## DNA repair protein RAD50 (Rad50), Mus musculus

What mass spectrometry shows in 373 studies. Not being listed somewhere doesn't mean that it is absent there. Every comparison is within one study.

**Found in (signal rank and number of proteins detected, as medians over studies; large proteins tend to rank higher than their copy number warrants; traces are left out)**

- MH22a cells — #86 of 6300 (1 study)
- lymph node T cells — #200 of 7000 (1 study)
- B16-F10 cells — #260 of 7400 (1 study)
- ML-1 cells — #340 of 7000 (1 study)
- pancreatic cancer cells — #420 of 7100 (1 study)
- spermatocytes — #450 of 7000 (1 study)
- colon epithelium (Mus musculus with Citrobacter rodentium) — #500 of 6300 (1 study)
- spermatogonia — #520 of 5900 (2 studies, 340 to 700)
- KP-1 cells — #410 of 3600 (1 study)
- Th2 cells — #580 of 7200 (2 studies, 360 to 790)
- LLC cells — #530 of 5500 (1 study)
- N9 microglia — #570 of 6300 (1 study)
- E0771 cells — #600 of 6000 (1 study)
- NSC-34 cells — #660 of 6300 (1 study)
- B16 cells — #680 of 5600 (1 study)
- BV-2 cells — #770 of 6200 (3 studies, 400 to 3400)
- activated CD4+ T cells — #670 of 4600 (2 studies, 600 to 740)
- embryo head — #880 of 7400 (1 study)
- blood progenitor cells — #960 of 8300 (1 study)
- kidney medullary cells — #690 of 4200 (1 study)
- KPK cells — #650 of 3700 (1 study)
- cortical astrocytes — #880 of 6500 (1 study)
- mini-oocytes — #940 of 6000 (1 study)
- glomeruli — #1200 of 9700 (1 study)
- gastruloids — #900 of 5000 (1 study)
- Ba/F3 cells — #920 of 4900 (3 studies, 800 to 1500)
- mIMCD-3 cells — #930 of 5100 (2 studies, 680 to 1200)
- activated splenocytes — #960 of 5000 (1 study)
- induced regulatory T cells — #840 of 3800 (1 study)
- LM3 cells — #1100 of 5800 (1 study)
- Pfa1 cells — #940 of 4100 (1 study)
- naive CD4+ T cells — #920 of 3800 (3 studies, 310 to 1800)
- preMegE bone marrow progenitors — #960 of 4200 (1 study)
- posterior presomitic mesoderm — #1300 of 7400 (1 study)
- preCFU-E bone marrow progenitors — #1000 of 4400 (1 study)
- Th17 cells — #1100 of 4600 (2 studies, 200 to 1900)
- colon epithelial cells — #1200 of 5800 (4 studies, 380 to 2300)
- anterior presomitic mesoderm — #1400 of 7500 (1 study)
- cytotoxic T cells — #1400 of 6600 (5 studies, 1200 to 1700)
- somites — #1500 of 7500 (1 study)
- saliva — #900 of 2700 (1 study)
- T cells — #1400 of 6100 (3 studies, 1100 to 2000)
- Hoxb8-FL cells — #900 of 2600 (1 study)
- fibroblasts — #1400 of 6400 (2 studies, 1000 to 1800)
- spleen B cells — #1400 of 5900 (2 studies, 1100 to 1700)
- bone marrow pro/pre-B cells — #1200 of 4200 (1 study)
- lung adenocarcinoma cells — #1400 of 5500 (1 study)
- AML cells — #1400 of 5600 (1 study)
- tenocytes — #1500 of 6200 (1 study)
- hepatoma cells — #1700 of 8600 (1 study)
- head — #1400 of 5800 (1 study)
- CGR8 cells — #1500 of 6000 (1 study)
- testis — #1600 of 6600 (6 studies, 520 to 4200)
- embryonic stem cells — #1400 of 5000 (23 studies, middle half 1200 to 1700)
- NIH-3T3 cells — #1400 of 4900 (7 studies, 620 to 2500)
- activated B cells — #1700 of 7800 (2 studies, 1200 to 2300)
- CD4+ T cells — #1700 of 7100 (7 studies, 530 to 2100)
- bone marrow inflammatory monocytes — #1600 of 6700 (1 study)
- RAW264.7 cells — #1500 of 5300 (3 studies, 1100 to 2200)
- hematopoietic progenitor cells — #1700 of 6600 (1 study)
- lung fibroblasts — #1800 of 7100 (1 study)
- MutuDC cells — #1700 of 6400 (1 study)
- primary myoblasts — #1500 of 5000 (2 studies, 1400 to 1600)
- B cells — #1700 of 6000 (3 studies, 280 to 1800)
- immortalized macrophages — #1500 of 4900 (1 study)
- iKras PDAC cells — #1600 of 5100 (1 study)
- CD8+ T cells — #1800 of 6500 (14 studies, middle half 1300 to 2300)
- T-cell blasts — #1400 of 4100 (1 study)
- skin fibroblasts — #1600 of 5400 (1 study)
- lineage-negative bone marrow cells — #1400 of 4000 (1 study)
- naive CD8+ T cells — #1600 of 4700 (2 studies, 1400 to 1700)
- muscle satellite cells — #1200 of 2700 (1 study)
- spleen T cells — #1400 of 3300 (1 study)
- kidney glomerulus — #2200 of 8800 (1 study)
- leukemia stem cells — #1900 of 6100 (2 studies, 1300 to 2400)
- immortalized bone marrow-derived macrophages — #1700 of 5100 (3 studies, 1200 to 2500)
- round spermatids — #1900 of 6100 (2 studies, 1100 to 2800)
- C2C12 cells — #1900 of 6100 (2 studies, 1800 to 2000)
- forebrain — #2100 of 7600 (1 study)
- pancreatic cancer organoids — #1800 of 5100 (1 study)
- muscle stem cells — #1900 of 5900 (2 studies, 1500 to 2300)
- J774A.1 cells — #1900 of 5900 (1 study)
- peritoneal exudate cells — #1800 of 4700 (1 study)
- spinal cord macrophages — #2400 of 8400 (1 study)
- blood myeloid cells — #2000 of 6000 (1 study)
- lung tumor-derived cells — #1100 of 1800 (1 study)
- alveolar macrophages — #1700 of 4000 (1 study)
- peritoneal mast cells — #1800 of 4700 (1 study)
- intestinal crypts — #1600 of 3800 (2 studies, 1300 to 2000)
- pluripotent stem cells — #2200 of 7000 (1 study)
- ovary — #2200 of 6900 (2 studies, 1900 to 2600)
- Pfa1 embryonic fibroblasts — #1400 of 2800 (1 study)
- bone marrow — #2400 of 7600 (2 studies, 2300 to 2500)
- cardiac outflow tract — #2200 of 6200 (1 study)
- full-grown oocytes — #1800 of 4200 (1 study)
- Paneth cells — #1900 of 4600 (1 study)
- spinal cord stem cell cultures — #2000 of 4900 (1 study)
- cortical thymic epithelial cells — #1500 of 2900 (1 study)
- NCU10K cells — #1700 of 3600 (1 study)
- thymus — #2500 of 7900 (2 studies, 2300 to 2700)
- neural stem cells — #1800 of 4000 (3 studies, 1200 to 2300)
- γδT17 cells — #2200 of 6100 (1 study)
- pancreatic epithelial cells — #2100 of 5400 (1 study)
- podocytes — #2100 of 5500 (2 studies, 2000 to 2200)
- Paneth cells (Mus musculus with Salmonella enterica) — #1900 of 4600 (1 study)
- embryonic fibroblasts — #2300 of 6400 (20 studies, middle half 1800 to 2500)
- mammary tumor cells — #1500 of 2700 (1 study)
- hepatocytes — #2500 of 7100 (2 studies, 1700 to 3200)
- liver sinusoidal endothelial cells — #2400 of 6500 (1 study)
- heart — #2100 of 4900 (5 studies, 1300 to 4500)
- AML12 cells — #2300 of 5600 (2 studies, 2000 to 2500)
- spleen — #2600 of 7500 (9 studies, middle half 1700 to 2800)
- RIL-175 cells — #1300 of 1900 (1 study)
- subcutaneous white adipose tissue — #2500 of 6900 (2 studies, 270 to 4700)
- mesangial cells — #1800 of 3500 (1 study)
- bEnd.3 cells — #2200 of 5300 (2 studies, 1400 to 3000)
- calvarial osteoblasts — #2100 of 4800 (1 study)
- natural killer cells — #2100 of 4600 (1 study)
- Purkinje cells — #1600 of 2600 (1 study)
- Hoxb8 progenitor cells — #2100 of 4800 (1 study)
- cortical cultures — #2000 of 4200 (1 study)
- microglia — #2500 of 6300 (7 studies, 1700 to 3100)
- mast cells — #2500 of 6600 (1 study)
- cecal submucosal edema — #1400 of 2100 (1 study)
- CLU177 cells — #2000 of 4100 (1 study)
- glomerulus — #2500 of 6200 (4 studies, 1100 to 3400)
- marginal zone B cells — #2200 of 4900 (1 study)
- bone marrow-derived macrophages — #2500 of 6200 (6 studies, 390 to 3400)
- splenic marginal zone B cells — #2200 of 4900 (1 study)
- neocortex — #2300 of 5100 (1 study)
- visceral adipose tissue — #3000 of 8700 (1 study)
- MPC3 cells — #1600 of 2500 (1 study)
- small cell lung cancer cells — #2400 of 5700 (1 study)
- MEF cells — #2300 of 5100 (1 study)
- intestinal epithelial cells — #2800 of 7300 (1 study)
- embryo — #2400 of 5400 (2 studies, 1200 to 3500)
- femur — #2600 of 6200 (1 study)
- intestinal organoids — #2400 of 5300 (2 studies, 1400 to 3300)
- IMG microglial cells — #2900 of 7700 (2 studies, 2500 to 3300)
- pre-B cells — #1800 of 3000 (2 studies, 1600 to 2000)
- preosteoclasts — #2500 of 5600 (1 study)
- Hepa 1-6 cells — #2900 of 7800 (1 study)
- cortical neurons — #2400 of 5400 (3 studies, 2200 to 3300)
- subcutaneous adipose tissue — #3100 of 8700 (1 study)
- blood basophils — #2000 of 3700 (1 study)
- bone marrow neutrophils — #2200 of 4200 (1 study)
- lung tumor — #2400 of 5000 (2 studies, 2000 to 2900)
- cortical neurons (Mus musculus with West Nile virus) — #2400 of 4800 (1 study)
- bone marrow monocytes — #2300 of 4100 (1 study)
- macrophages — #2600 of 5500 (2 studies, 2300 to 2900)
- back skin — #2200 of 3600 (1 study)
- cortical GFP-negative cells — #2300 of 3900 (2 studies, 1900 to 2600)
- colon (Mus musculus with Citrobacter rodentium) — #2500 of 4700 (1 study)
- blastocyst — #2500 of 4400 (3 studies, 1900 to 3200)
- pelvis — #2900 of 6100 (1 study)
- striatum — #3400 of 8300 (2 studies, 2900 to 4000)
- BMA3.1A7 cells — #2800 of 5500 (1 study)
- GT1-7 cells — #2400 of 4200 (1 study)
- forearm bone — #3000 of 6400 (1 study)
- liver — #3000 of 6200 (26 studies, middle half 2200 to 3800)
- osteoclasts — #2300 of 3400 (1 study)
- cancer-associated fibroblasts — #2900 of 5500 (1 study)
- astrocytes — #3200 of 6800 (2 studies, 3000 to 3500)
- diaphragm — #3100 of 6100 (1 study)
- spinal cord neural stem cells — #2900 of 5400 (1 study)
- Neuro-2a cells — #3400 of 7200 (2 studies, 3100 to 3600)
- MIN6 cells — #3000 of 5600 (2 studies, 1500 to 4500)
- thoracic aorta — #3500 of 7900 (1 study)
- alveolar type 2 cells — #2400 of 3700 (1 study)
- forepaw — #2400 of 3500 (1 study)
- gonadal white adipocytes — #3600 of 7600 (1 study)
- Hoxb8-derived neutrophils — #2600 of 3900 (1 study)
- splenic red pulp macrophages — #3300 of 6400 (1 study)
- pancreatic islets — #3800 of 8500 (2 studies, 3500 to 4100)
- glomerular endothelial cells — #2600 of 4000 (1 study)
- forebrain excitatory neurons — #2900 of 4700 (1 study)
- cortical cultures (Mus musculus with Human alphaherpesvirus 1) — #2700 of 4100 (1 study)
- nucleus pulposus — #2900 of 4300 (1 study)
- pancreas — #3200 of 5300 (2 studies, 1800 to 4600)
- brown adipose tissue — #3500 of 6300 (2 studies, 2900 to 4100)
- dorsal root ganglion — #4200 of 8800 (2 studies, 3800 to 4600)
- small intestine — #3400 of 6000 (2 studies, 3300 to 3600)
- pericytes — #3200 of 5000 (1 study)
- embryonic cerebral cortex — #3500 of 6200 (2 studies, 3400 to 3700)
- calvaria — #3100 of 4600 (1 study)
- epididymal white adipose tissue — #3500 of 6100 (2 studies, 2700 to 4400)
- brain — #3900 of 7300 (8 studies, middle half 3100 to 4400)
- paw skin — #3800 of 6900 (2 studies, 3600 to 4100)
- heart left ventricle — #3300 of 5100 (1 study)
- peritoneal macrophages — #3800 of 6800 (1 study)
- neuroblastoma tumor — #4200 of 8200 (2 studies, 4200 to 4300)
- colon — #4400 of 8800 (3 studies, 2300 to 4600)
- retinal progenitor cells — #3300 of 4700 (1 study)
- kidney — #3900 of 6700 (5 studies, 1700 to 4400)
- hippocampus — #3900 of 6300 (2 studies, 2600 to 5300)
- distal colon — #3900 of 6000 (1 study)
- left atrium — #3800 of 5500 (1 study)
- spinal cord — #4300 of 6900 (1 study)
- cerebral cortex — #4200 of 6300 (3 studies, 2100 to 5400)
- brain endothelial cells — #4500 of 7200 (1 study)
- large intestine — #4500 of 7300 (1 study)
- stomach — #4700 of 7700 (3 studies, 3800 to 4800)
- kidney tubules — #4200 of 6100 (2 studies, 3900 to 4500)
- intestine — #4700 of 7600 (3 studies, 2900 to 4700)
- lung — #4700 of 7400 (8 studies, middle half 3400 to 5300)
- cultured microglia — #4600 of 7000 (1 study)
- sciatic nerve — #4800 of 7100 (2 studies, 4700 to 4800)

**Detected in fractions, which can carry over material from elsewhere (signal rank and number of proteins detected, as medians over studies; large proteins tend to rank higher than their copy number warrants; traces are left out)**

- C2C12 cells, nucleus — #370 of 5800 (1 study)
- early differentiated embryonic stem cells, chromatin — #360 of 4200 (1 study)
- epiblast stem cells, chromatin — #410 of 4000 (1 study)
- embryonic stem cells, nuclear extract — #380 of 3200 (2 studies, 300 to 460)
- embryonic stem cells, nucleus — #440 of 4200 (3 studies, 200 to 770)
- embryonic stem cells, chromatin — #480 of 3400 (4 studies, 350 to 820)
- stem cells, chromatin — #620 of 4600 (1 study)
- embryonic fibroblasts, chromatin gradient fraction 2 — #450 of 1900 (1 study)
- embryonic stem cells, cytosol — #680 of 3300 (1 study)
- brain endothelial cells, extracellular vesicles — #880 of 4900 (1 study)
- J774 macrophages, light membranes — #710 of 3100 (1 study)
- embryonic stem cells, mitotic chromosomes — #720 of 3100 (1 study)
- brain, pericentric heterochromatin — #830 of 2800 (1 study)
- bone marrow, membranes — #1700 of 8900 (1 study)
- bone marrow, cytoplasm — #2100 of 7300 (1 study)

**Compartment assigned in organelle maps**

- nucleus, including nuclear pore complex — cortical neurons
- nuclear chromatin — E14TG2a cells
- chromatin — E14TG2a cells

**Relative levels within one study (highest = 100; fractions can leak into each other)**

- microglia 100, BV-2 cells 35, cultured microglia 16
- bone marrow 100, spleen 87, small intestine 60, large intestine 43, down to brain 23
- fractions of neural stem cells: nucleus 100, whole 33, cytosol 21
- fractions of 4T1 cells: small extracellular vesicles 100, large extracellular vesicles 90, blebbisomes 57, 2800 g pellet 32, down to motile vesicles 10

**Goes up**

- anti-IgM (40 h) vs naive — B cells purified from lymph nodes of adult C57BL/6 mice — 1.6× (n=3)
- anti-IgM + anti-CD40 (40 h) vs naive — B cells purified from lymph nodes of adult C57BL/6 mice — 1.6× (n=3)
- anti-IgM + anti-CD40 + IL-4 (40 h) vs naive — B cells purified from lymph nodes of adult C57BL/6 mice — 1.7× (n=3)
- anti-IgM + IL-4 (40 h) vs naive — B cells purified from lymph nodes of adult C57BL/6 mice — 1.6× (n=3)
- blastocyst vs full-grown oocyte — blastocysts from C57BL/6J female x PWK/PhJ male mice, cultured in vitro from 8-cell embryos vs full-grown oocytes of C57BL/6J female mice — quantified only in Blastocyst (n=2)
- epiblast-like stem cells (72 h) vs 2iL ground state — mouse E14Tg2a embryonic stem cells — 1.5× (n=3)
- 2iL to serum/LIF for 7 days vs 2iL — mouse E14Tg2a embryonic stem cells — 1.5× (n=3)
- XO vs XX wild type — female 1.8 XX mouse embryonic stem cells — 1.5× (n=6)
- Klhl13 and Dusp9 heterozygous deletion vs XX wild type — female 1.8 XX mouse embryonic stem cells — 1.5× (n=6)
- epiblast-like cells (48 h differentiation) vs naive embryonic stem cells, both wild type — epiblast-like cells differentiated for 48 h from mouse J1 embryonic stem cells vs naive mouse J1 embryonic stem cells cultured in 2i/LIF — 1.8× (n=3)
- CCl4 vs olive oil control — liver of male C57BL/6 mice — 1.4× (n=3)
- liver-specific Lonp1 knockout vs wild type — liver of mice — 1.7× (n=3)
- old (24 months) vs young (3 months) — whole lung of C57BL/6 mice — quantified only in old (n=4)
- APP NL-G-F knock-in vs wild type, 12 months old — CD11b-positive microglia isolated from cerebrum of mice — 1.5× (n=3)
- 4F mini-oocytes (day 21) vs in vivo fully grown oocytes — oocyte-like cells (mini-oocytes) induced in culture from mouse embryonic stem cells vs fully grown oocytes collected from ovaries of mice — 3.4× (n=3)
- 8F mini-oocytes (day 21) vs in vivo fully grown oocytes — oocyte-like cells (mini-oocytes) induced in culture from mouse embryonic stem cells vs fully grown oocytes collected from ovaries of mice — 2.2× (n=3)
- Mfn2 knockout vs control, at 8 weeks — YFP-high sorted Purkinje neurons of mice — 2× (n=3)
- activated (CD11a-positive) vs control (CD11a-negative) CD4+ T cells, in P2rx7 knockout mice — flow-sorted splenic CD4+ T cells from Plasmodium chabaudi-infected mice at day 6 of infection — quantified only in P2rx7-/- activated (n=3)

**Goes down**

- Compound 27 Elovl1 inhibitor (7 days) vs vehicle — membrane fraction of bone marrow cells from INR leukemic mice co-cultured with bone marrow endothelial cells — 1.9× (n=3)
- DSS colitis day 10 vs healthy — decellularized extracellular matrix of colon from mice — 1.6× (n=5)
- DSS colitis day 80 vs healthy — decellularized extracellular matrix of colon from mice — 1.7× (n=5)
- Pam3CSK4 priming then transfected Kdo2-lipid A vs untreated — immortalized bone-marrow-derived macrophages from mice — 1.5× (n=3)
- Pam3CSK4 priming then transfected lipid IVa vs untreated — immortalized bone-marrow-derived macrophages from mice — 1.5× (n=3)
- IgE, IL-4 and IL-33 vs untreated — cultured primary mouse mast cells — 1.5× (n=4)
- valinomycin vs vehicle — mouse NIH-3T3 fibroblasts — 2.5× (n=3)
- valinomycin with oleic acid vs valinomycin alone — mouse NIH-3T3 fibroblasts — quantified only in Valinomycin (n=3)
- postnatal day 5 vs day 2 — oocytes isolated from mouse ovaries — 1.9× (n=6)
- ERK inhibitor (24 h) vs DMSO — primary myoblasts isolated from mouse gastrocnemius muscle and expanded in culture — 2.1× (n=3)

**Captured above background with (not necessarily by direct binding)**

- ATG7(1) pull-down vs empty vector pull-down — anti-FLAG pull-downs from Atg7 knockout mouse embryonic fibroblasts — 2.1× (n=3)
- EdU pulse vs DMSO control, harvested immediately — streptavidin pull-downs of EdU-labelled DNA-bound proteins from murine polyomavirus-infected C57 mouse embryonic fibroblasts — 67× (n=5)
- EdU pulse-chase (2 h) vs DMSO control with 2 h chase — streptavidin pull-downs of EdU-labelled DNA-bound proteins from murine polyomavirus-infected C57 mouse embryonic fibroblasts — 9.2× (n=5)
- pSer2-RNAPII pull-down vs IgG control — anti-pSer2-RNAPII immunoprecipitates from mouse embryonic fibroblasts vs anti-IgG control immunoprecipitates from mouse embryonic fibroblasts — quantified only in pSer2-RNAPII IP (n=3)
- KLF5 antibody pull-down vs IgG control — anti-KLF5 and control IgG immunoprecipitations from mouse trophoblast stem cells — 9.8× (n=3)

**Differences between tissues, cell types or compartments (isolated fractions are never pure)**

- MoVes vs small EVs — extracellular vesicles from mouse 4T1 breast cancer cells — 9.3× lower (n=3)
- MoVes vs large EVs — extracellular vesicles from mouse 4T1 breast cancer cells — 11× lower (n=3)
- dorsal spinal cord vs dorsal root ganglia — Mus musculus — 2× lower (n=6)
- mesangial cells vs endothelial cells — Mus musculus — 1.9× higher (n=5)
- nucleus vs whole cell input — mouse neural stem cells — 3.1× higher (n=4)
- nucleus vs cytosol — mouse neural stem cells — 4.8× higher (n=4)
- exosomes vs parental cell lysate — Mus musculus T-cell blasts — 2.5× higher (n=3)

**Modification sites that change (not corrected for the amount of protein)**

- S1309 phosphorylation (P70388): 15 Gy irradiation vs no irradiation, PARPi-naive tumours — BRCA1-deficient KB1P mammary tumours of mice — quantified only in naive, IR (n=12)
- S237 phosphorylation (P70388): JAK2 V617F vs wild-type JAK2, both untreated — mouse Ba/F3 pro-B cells expressing JAK2 — 2.3× higher (n=4)
- S237 phosphorylation (P70388): Ybx1 shRNA knockdown vs non-targeting shRNA — mouse Ba/F3 pro-B cells expressing JAK2 V617F — 1.7× lower (n=4)
- S237 phosphorylation (P70388): human ULK1 re-expression vs vector control, both starved in HBSS — ULK1/ULK2 double knockout mouse embryonic fibroblasts — 1.7× higher (n=5)
- S635 phosphorylation (P70388): insulin (100 nM, 10 min) vs no insulin, in dexamethasone-treated cells — mouse 3T3-L1 adipocytes differentiated in culture — quantified only in dex insulin (n=4)
- S635 phosphorylation (P70388): etoposide (0.5 µM, 4 h) vs untreated — mouse embryonic stem cells grown in SILAC medium — 5.4× higher (n=2)